PSAG (Photosystem I reaction center subunit V, chloroplastic) in Arabidopsis thaliana [Q9S7N7]

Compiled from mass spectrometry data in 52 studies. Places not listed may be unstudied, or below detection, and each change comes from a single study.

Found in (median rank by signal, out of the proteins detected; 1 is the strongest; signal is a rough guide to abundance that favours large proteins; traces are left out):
rosette | #57 of 3800 (3 studies, 46 to 310)
whole plant | #110 of 4800 (4 studies, 62 to 1800)
leaf | #120 of 2500 (13 studies, middle half 92 to 320)
shoot | #220 of 3700 (5 studies, 200 to 470)
seedling | #220 of 3700 (8 studies, middle half 73 to 390)
seedling (Arabidopsis thaliana with Actinacidiphila bryophytorum) | #190 of 2400 (1 study)
seedling (Arabidopsis thaliana with Actinacidiphila cocklensis) | #200 of 2400 (1 study)
leaf epidermis | #1100 of 3700 (1 study)
leaf epidermis (Arabidopsis thaliana with Fusarium graminearum) | #1200 of 3600 (1 study)
seed | #3700 of 7800 (1 study)

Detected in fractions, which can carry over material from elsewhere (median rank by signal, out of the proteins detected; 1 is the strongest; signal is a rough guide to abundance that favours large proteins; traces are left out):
chloroplasts | #31 of 2000 (2 studies, 26 to 36)
shoot, thylakoids | #42 of 2600 (1 study)
leaf, thylakoid membranes | #52 of 1100 (3 studies, 38 to 58)
leaf, thylakoid BN-PAGE band 3 | #63 of 380 (1 study)
thylakoid, stroma lamellae | #110 of 410 (1 study)
inflorescence, nuclei-enriched extract | #460 of 3200 (1 study)
leaf, membranes | #460 of 2000 (2 studies, 390 to 540)

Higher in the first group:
YFP-AFP2 overexpression vs Col-0 wild type — dry seeds of Arabidopsis thaliana — 30x (n=3)
8 h high light vs normal light — leaves of 5-week-old Arabidopsis thaliana Col-0 plants — 2x (n=4)
150 mM NaCl (24 h) vs control medium — roots of 21-day-old Arabidopsis thaliana Col-0 seedlings — 1.7x (n=3)
24 h white light vs 0 h (etiolated) — whole seedlings of Arabidopsis thaliana Col-0 grown 3 days in the dark — 7.9x (n=3)
48 h white light vs 0 h (etiolated) — whole seedlings of Arabidopsis thaliana Col-0 grown 3 days in the dark — 45x (n=3)
72 h white light vs 0 h (etiolated) — whole seedlings of Arabidopsis thaliana Col-0 grown 3 days in the dark — 33x (n=3)

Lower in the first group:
iron deficiency vs control — rosette leaves of hydroponically grown Arabidopsis thaliana Col-0 plants — 3.1x (n=4)
simultaneous copper and iron deficiency vs control — rosette leaves of hydroponically grown Arabidopsis thaliana Col-0 plants — 2.4x (n=4)
pNHP2 line vs wild type — leaves of 28-day-old Arabidopsis thaliana plants — 1.5x (n=3)
gun1-101 clpc1 double mutant (20 days) vs wild type (11 days) — seedlings of Arabidopsis thaliana Col-0 — 4.2x (n=3)
lincomycin vs untreated, in Col-0 — 6-day-old Arabidopsis thaliana Col-0 seedlings — quantified only in Col-0 control (n=3)
proUBQ10::sfGFP-MfnG (OMY-producing) vs wild type — shoots of 14-day-old Arabidopsis thaliana seedlings grown on MS Gelzan plates — 2.9x (n=3)
carbon starvation vs control with carbon — Arabidopsis thaliana Col-0 plants — 2x (n=4)
nitrogen starvation vs control with nitrogen — Arabidopsis thaliana Col-0 plants — 2.2x (n=4)
carbon starvation vs control with carbon, in atg5 knockout — Arabidopsis thaliana plants — 3.6x (n=4)
nitrogen starvation vs control with nitrogen, in atg5 knockout — Arabidopsis thaliana plants — 1.9x (n=4); this study has 4 more such comparisons

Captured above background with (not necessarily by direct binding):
YFP-PAD4 pull-down vs YFP alone — GFP-trap pull-downs from rosette leaves of Arabidopsis thaliana 6 h after Pf0-1 avrRps4 infiltration — 3.1x (n=4)
TPLATE-SWM-GFP pull-down vs Col-0 control — anti-GFP pull-downs from 4-day-old Arabidopsis thaliana seedlings — 5.7x (n=3)
SWP73B-YFP pull-down vs YFP-only control — anti-GFP pull-downs from three-week-old Arabidopsis thaliana plants — 2.2x (n=6)
ERC1-TurboID pull-down vs TurboID alone — streptavidin pull-downs of biotinylated proteins from Arabidopsis thaliana seedlings expressing TurboID — 4.2x (n=3)